# DPS1-1 (aspartate--tRNA ligase), Candida albicans [Q59UF7]

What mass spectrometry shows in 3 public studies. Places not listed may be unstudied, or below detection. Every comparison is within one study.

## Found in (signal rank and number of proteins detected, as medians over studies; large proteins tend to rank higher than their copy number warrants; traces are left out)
- cultured cells | #280 of 3800 (2 studies, 220 to 340)
- bone marrow-derived macrophages (Mus musculus with Candida albicans) | #950 of 9300 (1 study)

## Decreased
- Lee medium vs YNB minimal medium — Candida albicans SC5314 cells — 1.7x (n=4)